== Lipids in caecal contents of conventional mouse (Mus musculus) ==

Caecal contents of unstressed adult male C57BL/6J mice with a normal gut microbiota were profiled by untargeted LC-MS. The mice had been transported to the cull room as controls in a restraint stress study. This late-eluting fraction captures lipids such as tocopherols, sphingolipids, phospholipids, plant galactolipids and sterols.

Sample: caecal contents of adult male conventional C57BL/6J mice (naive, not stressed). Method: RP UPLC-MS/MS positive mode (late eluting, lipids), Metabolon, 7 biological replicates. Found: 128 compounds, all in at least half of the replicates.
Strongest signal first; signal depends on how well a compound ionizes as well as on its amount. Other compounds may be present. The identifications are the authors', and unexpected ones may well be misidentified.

Rank	Molecule	Detected in
1	alpha-Tocopherol	7/7
2	gamma-Tocotrienol	7/7
3	Oleoyl ethanolamide	7/7
4	gamma-Tocopherol or beta-Tocopherol	7/7
5	Cer 18:0;O3/16:0	7/7
6	Stigmastadienone	7/7
7	alpha-Tocopherol acetate	7/7
8	3-Ketosphinganine	7/7
9	Sphinganine	7/7
10	Cer 18:1;O2/16:0	7/7
11	Sphingosine	7/7
12	Palmitoyl ethanolamide	7/7
13	alpha-Tocotrienol	7/7
14	Solanidine	7/7
15	Phytosphingosine	7/7
16	LPC 16:0	7/7
17	LPC 18:2	7/7
18	Linolenoyl ethanolamide	7/7
19	PC 16:0/18:2	7/7
20	Stearoyl ethanolamide	7/7
21	PC 16:0/18:1	7/7
22	MGDG 16:0_18:2 (tentative)	7/7
23	delta-Tocopherol	7/7
24	Linoleoylcholine (tentative)	7/7
25	Sphingadienine	7/7
26	Cer 18:1;O2/16:0;OH	7/7
27	Cer 18:0;O2/16:0	7/7
28	Carotene diol	7/7
29	Bilirubin	7/7
30	MGDG 18:2_18:2 (tentative)	7/7
31	Glycitein	7/7
32	CAR 18:1	7/7
33	PC 18:1/18:2 (tentative)	7/7
34	PC 18:2/18:2	7/7
35	PE 16:0/18:2	7/7
36	PE 18:0/18:1	7/7
37	LPC 18:1	7/7
38	SM 34:1;O2	7/7
39	CAR 16:0	7/7
40	LPE 16:0	7/7
41	beta-Sitosterol	7/7
42	Cholesterol	7/7
43	DGDG 18:2_18:2 (tentative)	7/7
44	Palmitoylcholine	7/7
45	PC 18:0/18:2 (tentative)	7/7
46	DGDG 16:0/18:2 (tentative)	7/7
47	Oleoylcholine	7/7
48	PE 16:0/18:1	7/7
49	LPE 18:0	7/7
50	PE P-16:0/18:1 (tentative)	7/7
51	LPC 18:0	7/7
52	LPE P-18:0 (tentative)	7/7
53	Cholest-4-en-3-one	7/7
54	PG 16:0_16:0	7/7
55	CAR 18:0	7/7
56	CAR 18:2 (tentative)	7/7
57	LPE 18:2 (tentative)	7/7
58	DG 18:2_18:2 (tentative)	6/7
59	Cer 18:0;O2/18:0 (tentative)	7/7
60	SPB 16:0;O2 (tentative)	7/7
61	DG 18:2_18:3 (tentative)	7/7
62	Dehydrophytosphingosine (tentative)	7/7
63	Cer 20:1;O2/20:0 (tentative)	7/7
64	D-Urobilin	7/7
65	SM 18:0;O2/16:0 (tentative)	7/7
66	Campesterol	7/7
67	Protoporphyrin IX	7/7
68	PE 16:0/16:0 (tentative)	7/7
69	SPH 17:1;O2	7/7
70	PE 18:0/18:2 (tentative)	7/7
71	Cer t18:0/18:0 (tentative)	7/7
72	Cer 18:1;O2/18:0 (tentative)	7/7
73	PS 18:0_18:1	7/7
74	CAR 16:1 (tentative)	7/7
75	CAR 18:1;DC (tentative)	7/7
76	LPE 18:1	7/7
77	PC 18:0/18:1	7/7
78	PC 16:0/20:4	7/7
79	LPE P-18:1 (tentative)	7/7
80	PC 16:0/16:0	7/7
81	DG 18:1_18:2	6/7
82	Cer 38:1;O2 (tentative)	7/7
83	MGDG 18:2/18:3 (tentative)	7/7
84	Cer 40:2;O2 (tentative)	5/7
85	Stearoylcholine (tentative)	6/7
86	DGDG 18:2/18:3 (tentative)	7/7
87	Arachidoyl ethanolamide (tentative)	7/7
88	NAE 22:0 (tentative)	7/7
89	CAR 14:0	6/7
90	CAR 20:1 (tentative)	7/7
91	Cer 18:2;O2/16:0 (tentative)	7/7
92	PC 16:0/16:1 (tentative)	7/7
93	LPC 18:3 (tentative)	6/7
94	PC 18:2/18:3 (tentative)	7/7
95	PE 18:1/18:2 (tentative)	7/7
96	Fucosterol	6/7
97	Retinol	7/7
98	PE 16:0/20:4 (tentative)	7/7
99	Bilirubin (tentative)	7/7
100	PE 18:2/18:2 (tentative)	7/7
101	DGDG 16:0/18:3	7/7
102	CAR 14:1 (tentative)	6/7
103	PE P-16:0/20:4 (tentative)	7/7
104	Lignoceroyl ethanolamide (tentative)	7/7
105	Cer 18:1;O2/14:0 or Cer 16:1;O2/16:0 (tentative)	7/7
106	CAR 17:0 (tentative)	7/7
107	PE P-18:0/20:4 (tentative)	6/7
108	CAR 15:0 (tentative)	6/7
109	CAR 12:0	7/7
110	Biliverdin	7/7
111	CAR 20:2 (tentative)	7/7
112	CAR 11:1	6/7
113	Stigmasterol	6/7
114	PE 18:0/20:4	7/7
115	Cer 42:3;O2 (tentative)	5/7
116	CAR 18:0;DC (tentative)	6/7
117	PC 16:0/22:6	7/7
118	PC 18:0/20:4	6/7
119	DG 18:3_18:3 (tentative)	4/7
120	CAR 20:0 (tentative)	7/7
121	Ergosterol	4/7
122	CAR 20:4	5/7
123	DG 16:0_18:2 (tentative)	4/7
124	DGDG 18:3_18:3	6/7
125	Erucoyl ethanolamide (tentative)	6/7
126	SPB 16:1;O2 (tentative)	6/7
127	CAR 18:1;OH	4/7
128	PC 16:0/18:0	4/7

Vitamin E forms lead the list, including alpha-tocopherol acetate, the synthetic ester added to rodent chow. Much of the rest also reflects the plant-based diet, such as galactolipids (MGDG, DGDG), phytosterols and the potato alkaloid solanidine. Free sphingoid bases and ceramides are also prominent.